# Mus musculus Mediator of RNA polymerase II transcription subunit 18 (Med18)

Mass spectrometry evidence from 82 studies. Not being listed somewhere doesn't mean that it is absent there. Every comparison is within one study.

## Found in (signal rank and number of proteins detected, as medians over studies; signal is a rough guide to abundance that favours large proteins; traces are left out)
MII oocytes	no. 2000 of 5200 (2 studies, 1800 to 2300)
CGR8 cells	no. 2300 of 6000 (1 study)
late 1-cell embryo	no. 2300 of 5200 (2 studies)
round spermatids	no. 2700 of 7000 (1 study)
small cell lung cancer cells	no. 2500 of 5700 (1 study)
hematopoietic progenitor cells	no. 2800 of 6600 (1 study)
spinal cord stem cell cultures	no. 3100 of 7700 (1 study)
cortical neurons	no. 3000 of 6200 (2 studies, 2800 to 3100)
naive CD4+ T cells	no. 2700 of 4500 (1 study)
pluripotent stem cells	no. 3300 of 7000 (1 study)
mIMCD3 cells	no. 3000 of 5400 (1 study)
embryo head	no. 3500 of 7400 (1 study)
microglia	no. 3600 of 7000 (5 studies, 2800 to 5100)
MIN6 cells	no. 3900 of 8300 (1 study)
retinal progenitor cells	no. 3000 of 4700 (1 study)
BMA3.1A7 cells	no. 3300 of 5500 (1 study)
embryonic stem cells	no. 3600 of 6600 (10 studies, middle half 2800 to 4200)
CD4+ T cells	no. 3800 of 7200 (4 studies, 2800 to 4200)
late 2-cell embryo	no. 3300 of 5200 (2 studies, 3100 to 3500)
testis	no. 4300 of 8400 (3 studies, 3500 to 5000)
spermatogonia	no. 4000 of 7300 (1 study)
bone marrow inflammatory monocytes	no. 3800 of 6700 (1 study)
immortalized bone marrow-derived macrophages	no. 3800 of 6300 (1 study)
B cells	no. 4200 of 7500 (1 study)
spleen	no. 4500 of 8300 (2 studies, 4300 to 4700)
primary myoblasts	no. 3800 of 6000 (1 study)
hepatoma cells	no. 4700 of 8600 (1 study)
Th2 cells	no. 4300 of 7100 (1 study)
Neuro-2a cells	no. 4300 of 7200 (2 studies, 3700 to 4900)
BV-2 cells	no. 4300 of 7100 (2 studies, 3800 to 4800)
kidney	no. 4200 of 6800 (1 study)
embryonic cerebral cortex	no. 4100 of 6200 (2 studies, 3600 to 4600)
lymph node T cells	no. 4400 of 7000 (1 study)
CD8+ T cells	no. 4400 of 7100 (7 studies, 3900 to 4800)
embryonic fibroblasts	no. 4500 of 7300 (6 studies, 3400 to 5100)
Hepa 1-6 cells	no. 4600 of 7800 (1 study)
spermatocytes	no. 4400 of 7000 (1 study)
astrocytes	no. 4400 of 6800 (2 studies, 3900 to 5000)
T cells	no. 4400 of 6800 (2 studies, 4000 to 4900)
RAW264.7 cells	no. 4200 of 6200 (1 study)
colon epithelial cells	no. 4900 of 7300 (2 studies, 4700 to 5000)
IMG microglial cells	no. 5200 of 8100 (1 study)
lung fibroblasts	no. 4800 of 7100 (1 study)
thymus	no. 5200 of 8000 (1 study)
spinal cord macrophages	no. 5500 of 8400 (1 study)
ovary	no. 5300 of 7900 (1 study)
primary neurons	no. 5900 of 9200 (1 study)
glomeruli	no. 6300 of 9700 (1 study)

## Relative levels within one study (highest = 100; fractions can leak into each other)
blastocyst 100, late 1-cell embryo 93, MII oocytes 92, morula 68, down to 4-cell embryo 39
fractions of neural stem cells: nucleus 100, whole 41, cytosol 35

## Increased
mouse oocytes and preimplantation embryos; 8-cell embryo vs 4-cell embryo: 1.7x (n=3)
B cells purified from lymph nodes of adult C57BL/6 mice; anti-CD40 + IL-4 (40 h) vs naive: 1.9x (n=3)
B cells purified from lymph nodes of adult C57BL/6 mice; anti-IgM + anti-CD40 + IL-4 (40 h) vs naive: 1.6x (n=3)
B cells purified from lymph nodes of adult C57BL/6 mice; anti-IgM + IL-4 (40 h) vs naive: 2.1x (n=3)
mouse embryonic fibroblasts and early iPSC colonies during reprogramming with Yamanaka factors; day 3 vs day 0 of reprogramming, wild-type: 2.2x (n=3)
immortalized mouse macrophages (wild type); LPS (6 h) vs untreated: quantified only in WT LPS 6 h (n=3)
immortalized mouse macrophages (wild type); LPS (24 h) vs untreated: quantified only in WT LPS 24 h (n=3)

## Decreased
cytoplasmic fraction of bone marrow cells from INR leukemic mice co-cultured with bone marrow endothelial cells; Compound 27 Elovl1 inhibitor (5 days) vs vehicle: 1.5x (n=3)
membrane fraction of bone marrow cells from INR leukemic mice co-cultured with bone marrow endothelial cells; Compound 27 Elovl1 inhibitor (7 days) vs vehicle: 1.5x (n=3)
kidney of C57BL/6J mice; 4 weeks vs 1 week of age: 2x (n=10)
mouse oocytes and preimplantation embryos; late 2-cell embryo vs late 1-cell embryo: 2.2x (n=3)
mouse embryonic fibroblast (MEF) cells; osmotic stress (sucrose 450 mosm/L, 24 h) vs control medium, both Bpgm knockdown: 2.2x (n=5)

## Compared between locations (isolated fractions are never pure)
mouse neural stem cells; nucleus vs whole cell input: 2.2x higher (n=4)
mouse neural stem cells; nucleus vs cytosol: 2.3x higher (n=4)